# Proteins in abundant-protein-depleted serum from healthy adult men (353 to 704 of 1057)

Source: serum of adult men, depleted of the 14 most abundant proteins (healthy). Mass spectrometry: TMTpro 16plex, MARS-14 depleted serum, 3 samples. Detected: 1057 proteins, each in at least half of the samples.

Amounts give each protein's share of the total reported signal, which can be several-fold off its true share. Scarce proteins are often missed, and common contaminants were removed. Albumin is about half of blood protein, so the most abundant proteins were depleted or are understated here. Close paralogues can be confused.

Rank	Gene	Protein id	Share (%)
353	CHGA	P10645	0.025
354	ACE	P12821	0.025
355	FAM3C	Q92520	0.025
356	RARRES2	Q99969	0.025
357	CTSC	P53634	0.025
358	PGK1	P00558	0.025
359	PFN1	P07737	0.025
360	GSR	P00390	0.025
361	LMAN2	Q12907	0.024
362	LAMP1	P11279	0.024
363	MYL2	P10916	0.024
364	SAA4	P35542	0.024
365	GALNT2	Q10471	0.024
366	IL1R2	P27930	0.024
367	ORM1	P02763	0.024
368	EXT2	Q93063	0.024
369	TCN2	P20062	0.024
370	CFL1	P23528	0.024
371	MSN	P26038	0.023
372	PTPRM	P28827	0.023
373	TIE1	P35590	0.023
374	FAP	Q12884	0.023
375	TXN	P10599	0.023
376	ADGRE5	P48960	0.023
377	FCRL5	Q96RD9	0.023
378	ATP5F1B	P06576	0.023
379	SERPINA11	Q86U17	0.023
380	TGFBR3	Q03167	0.023
381	APOM	O95445	0.023
382	HSP90AA1	P07900	0.023
383	CDHR2	Q9BYE9	0.023
384	OIT3	Q8WWZ8	0.023
385	NUCB1	Q02818	0.023
386	LCAT	P04180	0.023
387	QSOX2	Q6ZRP7	0.023
388	CDH17	Q12864	0.022
389	IGFBP7	Q16270	0.022
390	PODXL	O00592	0.022
391	APOC2	P02655	0.022
392	ADGRL4	Q9HBW9	0.022
393	DPEP2	Q9H4A9	0.022
394	PF4V1	P10720	0.022
395	PTGDS	P41222	0.022
396	DEFA1	P59665	0.022
397	CHI3L1	P36222	0.022
398	VASN	Q6EMK4	0.022
399	TKT	P29401	0.021
400	COL12A1	Q99715	0.021
401	PCDH18	Q9HCL0	0.021
402	CRP	P02741	0.021
403	SOD3	P08294	0.021
404	IGF2	P01344	0.021
405	TGFB1	P01137	0.021
406	ALDH1A1	P00352	0.021
407	BPGM	P07738	0.021
408	MYL6	P60660	0.021
409	MRC2	Q9UBG0	0.021
410	FERMT3	Q86UX7	0.021
411	MDH2	P40926	0.021
412	IDH1	O75874	0.02
413	PLXNB2	O15031	0.02
414	IGHG4	P01861	0.02
415	SRGN	P10124	0.02
416	ADAMTSL4	Q6UY14	0.02
417	CNTFR	P26992	0.02
418	PIGR	P01833	0.02
419	OMD	Q99983	0.02
420	FAH	P16930	0.02
421	HLA-DRA	P01903	0.02
422	ART4	Q93070	0.019
423	GPT	P24298	0.019
424	CPQ	Q9Y646	0.019
425	CALU	O43852	0.019
426	ERP44	Q9BS26	0.019
427	HSPA8	P11142	0.019
428	COLEC10	Q9Y6Z7	0.018
429	PDCD1LG2	Q9BQ51	0.018
430	APEH	P13798	0.018
431	IGKC	P01834	0.018
432	FGL2	Q14314	0.018
433	GPI	P06744	0.018
434	GCLC	P48506	0.018
435	IGFBP5	P24593	0.018
436	HEXB	P07686	0.018
437	YWHAZ	P63104	0.018
438	GOLM1	Q8NBJ4	0.017
439	SFTPD	P35247	0.017
440	AOC3	Q16853	0.017
441	IL6ST	P40189	0.017
442	B4GAT1	O43505	0.017
443	SOD1	P00441	0.017
444	PGD	P52209	0.017
445	GLIPR2	Q9H4G4	0.017
446	SELP	P16109	0.017
447	ANGPTL6	Q8NI99	0.017
448	NPC2	P61916	0.017
449	GALNT5	Q7Z7M9	0.017
450	RSU1	Q15404	0.017
451	RNASE1	P07998	0.016
452	CUTA	O60888	0.016
453	ROBO4	Q8WZ75	0.016
454	L1CAM	P32004	0.016
455	JCHAIN	P01591	0.016
456	NID2	Q14112	0.016
457	SPP2	Q13103	0.016
458	TRHDE	Q9UKU6	0.016
459	CPA1	P15085	0.016
460	PEBP1	P30086	0.016
461	BLMH	Q13867	0.016
462	TUBA1A	Q71U36	0.016
463	ACY1	Q03154	0.016
464	SIRPA	P78324	0.016
465	SNCA	P37840	0.015
466	EXT1	Q16394	0.015
467	PPIB	P23284	0.015
468	NEGR1	Q7Z3B1	0.015
469	PPIA	P62937	0.015
470	CLIC1	O00299	0.015
471	PTPRB	P23467	0.015
472	AMY2A	P04746	0.015
473	ENDOD1	O94919	0.015
474	CHAD	O15335	0.015
475	STAB1	Q9NY15	0.015
476	IGFBP4	P22692	0.015
477	FTH1	P02794	0.015
478	TIMP1	P01033	0.015
479	ANGPT1	Q15389	0.015
480	MPO	P05164	0.015
481	CST4	P01036	0.015
482	PRAP1	Q96NZ9	0.015
483	ASGR2	P07307	0.015
484	TFPI	P10646	0.015
485	LCN2	P80188	0.014
486	CYCS	P99999	0.014
487	MANBA	O00462	0.014
488	LAMP2	P13473	0.014
489	CSF1	P09603	0.014
490	UBE2V1	Q13404	0.014
491	B3GNT8	Q7Z7M8	0.014
492	ECM2	O94769	0.014
493	ICOSLG	O75144	0.014
494	EPHA1	P21709	0.014
495	SPINK5	Q9NQ38	0.014
496	ST13P4	Q8IZP2	0.014
497	CTSA	P10619	0.014
498	S100A6	P06703	0.014
499	SPON1	Q9HCB6	0.014
500	MYH7	P12883	0.014
501	HLA-A	P04439	0.014
502	UBA52	P62987	0.014
503	MSTN	O14793	0.014
504	HPSE	Q9Y251	0.014
505	PYGL	P06737	0.014
506	ENTPD5	O75356	0.013
507	SMPDL3A	Q92484	0.013
508	IGHD	P01880	0.013
509	LECT2	O14960	0.013
510	ALPL	P05186	0.013
511	UMOD	P07911	0.013
512	CR1	P17927	0.013
513	OGN	P20774	0.013
514	CST6	Q15828	0.013
515	PLXDC1	Q8IUK5	0.013
516	AHSP	Q9NZD4	0.013
517	CTSH	P09668	0.013
518	ST3GAL6	Q9Y274	0.013
519	PLXNB1	O43157	0.013
520	GLRX	P35754	0.013
521	GSS	P48637	0.013
522	PSME1	Q06323	0.013
523	NRCAM	Q92823	0.013
524	CDHR5	Q9HBB8	0.013
525	FGB	P02675	0.013
526	SELE	P16581	0.013
527	PSMA1	P25786	0.013
528	PROCR	Q9UNN8	0.012
529	GALNT7	Q86SF2	0.012
530	IGFBP6	P24592	0.012
531	MGAT1	P26572	0.012
532	AK1	P00568	0.012
533	PGAM1	P18669	0.012
534	INHBC	P55103	0.012
535	ADGRG6	Q86SQ4	0.012
536	H2AC20	Q16777	0.012
537	NIF3L1	Q9GZT8	0.012
538	CDH11	P55287	0.012
539	ROR1	Q01973	0.012
540	DSC2	Q02487	0.012
541	LSAMP	Q13449	0.012
542	IGHV5-51	A0A0C4DH38	0.012
543	YWHAE	P62258	0.012
544	HPR	P00739	0.012
545	BST1	Q10588	0.012
546	IGHV3-7	P01780	0.012
547	ASPN	Q9BXN1	0.012
548	SERPINB1	P30740	0.012
549	COL15A1	P39059	0.012
550	CDH1	P12830	0.012
551	PLXND1	Q9Y4D7	0.011
552	NME1	P15531	0.011
553	GAS6	Q14393	0.011
554	PLXNA1	Q9UIW2	0.011
555	SDF4	Q9BRK5	0.011
556	MDH1	P40925	0.011
557	CANT1	Q8WVQ1	0.011
558	LGALS1	P09382	0.011
559	IDH2	P48735	0.011
560	PSMA5	P28066	0.011
561	CRHBP	P24387	0.011
562	TUBB	P07437	0.011
563	SPP1	P10451	0.011
564	IGLC2	P0DOY2	0.011
565	VIM	P08670	0.011
566	PSMB4	P28070	0.011
567	LGALS3	P17931	0.011
568	ICAM3	P32942	0.011
569	LILRB5	O75023	0.011
570	DKK3	Q9UBP4	0.011
571	OLFM2	O95897	0.011
572	CD248	Q9HCU0	0.011
573	IGKV2-40	A0A087WW87	0.011
574	CKMT2	P17540	0.011
575	GLOD4	Q9HC38	0.01
576	ATP2A2	P16615	0.01
577	POMGNT1	Q8WZA1	0.01
578	GLA	P06280	0.01
579	RCN1	Q15293	0.01
580	RNH1	P13489	0.01
581	ASL	P04424	0.01
582	YWHAB	P31946	0.01
583	TSKU	Q8WUA8	0.01
584	XPNPEP2	O43895	0.01
585	IL13RA1	P78552	0.01
586	TAGLN	Q01995	0.01
587	LRRN1	Q6UXK5	0.01
588	LIPC	P11150	0.01
589	AXL	P30530	0.01
590	APOA5	Q6Q788	0.01
591	NOTCH1	P46531	0.01
592	WARS1	P23381	0.01
593	PSMA4	P25789	0.01
594	SNED1	Q8TER0	0.0099
595	NRP2	O60462	0.0097
596	TUBA4A	P68366	0.0096
597	PDGFRB	P09619	0.0096
598	CILP2	Q8IUL8	0.0096
599	HPD	P32754	0.0096
600	LDHA	P00338	0.0095
601	TPM3	P06753	0.0095
602	FOLR2	P14207	0.0095
603	MANSC1	Q9H8J5	0.0095
604	UGP2	Q16851	0.0095
605	FGG	P02679	0.0095
606	PPIC	P45877	0.0094
607	CRELD1	Q96HD1	0.0094
608	CCN2	P29279	0.0093
609	CAP1	Q01518	0.0093
610	LAMB2	P55268	0.0092
611	DPT	Q07507	0.0092
612	CDON	Q4KMG0	0.0089
613	RTN4RL2	Q86UN3	0.0089
614	STIP1	P31948	0.0089
615	NAGPA	Q9UK23	0.0088
616	MSLN	Q13421	0.0088
617	HBD	P02042	0.0088
618	CRYZ	Q08257	0.0087
619	IGHG2	P01859	0.0087
620	H2BC21	Q16778	0.0087
621	FAT4	Q6V0I7	0.0087
622	FAT1	Q14517	0.0087
623	TGOLN2	O43493	0.0086
624	IL6R	P08887	0.0086
625	PCDH9	Q9HC56	0.0085
626	SEMA7A	O75326	0.0085
627	ALAD	P13716	0.0085
628	CCDC126	Q96EE4	0.0084
629	APOC4	P55056	0.0084
630	CKM	P06732	0.0084
631	PSMA7	O14818	0.0083
632	SFTPA1	Q8IWL2	0.0083
633	SH3BGRL	O75368	0.0082
634	COL5A1	P20908	0.0082
635	HMCN1	Q96RW7	0.0082
636	TUBB1	Q9H4B7	0.0082
637	CLN5	O75503	0.008
638	SRL	Q86TD4	0.0079
639	GKN1	Q9NS71	0.0079
640	PCSK6	P29122	0.0079
641	AHCY	P23526	0.0078
642	SCGB1A1	P11684	0.0078
643	CPM	P14384	0.0078
644	MEGF9	Q9H1U4	0.0077
645	CA3	P07451	0.0076
646	GPC1	P35052	0.0076
647	Trypa5	Trypa5	0.0075
648	GPNMB	Q14956	0.0075
649	SPINT1	O43278	0.0074
650	TPT1	P13693	0.0074
651	DDT	P30046	0.0074
652	ECI1	P42126	0.0074
653	ACAA2	P42765	0.0073
654	SIAE	Q9HAT2	0.0073
655	CDH19	Q9H159	0.0073
656	ARHGDIB	P52566	0.0073
657	UBA1	P22314	0.0073
658	ANXA1	P04083	0.0072
659	DCN	P07585	0.0072
660	CTSS	P25774	0.0071
661	TNN	Q9UQP3	0.0071
662	KRT8	P05787	0.0071
663	PSME2	Q9UL46	0.0071
664	CORO1A	P31146	0.007
665	PARVB	Q9HBI1	0.007
666	CTSL	P07711	0.007
667	ST8SIA4	Q92187	0.007
668	LASP1	Q14847	0.007
669	GALNT1	Q10472	0.007
670	ARHGDIA	P52565	0.0069
671	PRCP	P42785	0.0069
672	PSMA3	P25788	0.0069
673	YWHAG	P61981	0.0069
674	GANAB	Q14697	0.0069
675	HTRA1	Q92743	0.0068
676	EXTL2	Q9UBQ6	0.0068
677	RAB6B	Q9NRW1	0.0068
678	IGHA2	P01877	0.0068
679	SDK1	Q7Z5N4	0.0067
680	NECTIN1	Q15223	0.0067
681	SERPINE1	P05121	0.0067
682	ISLR	O14498	0.0067
683	AGA	P20933	0.0067
684	WFIKKN2	Q8TEU8	0.0067
685	AHNAK	Q09666	0.0067
686	FCGRT	P55899	0.0067
687	H4C1	P62805	0.0066
688	ITGA1	P56199	0.0066
689	PRDX5	P30044	0.0066
690	KDR	P35968	0.0066
691	UBE2N	P61088	0.0065
692	ACLY	P53396	0.0064
693	SAA1	P0DJI8	0.0064
694	PDCD6IP	Q8WUM4	0.0064
695	PSMB6	P28072	0.0064
696	EZR	P15311	0.0063
697	COL3A1	P02461	0.0063
698	PDIA4	P13667	0.0063
699	VSIG4	Q9Y279	0.0063
700	SIGLEC14	Q08ET2	0.0063
701	WDR1	O75083	0.0063
702	TAGLN2	P37802	0.0062
703	PTPA	Q15257	0.0062
704	FABP3	P05413	0.0062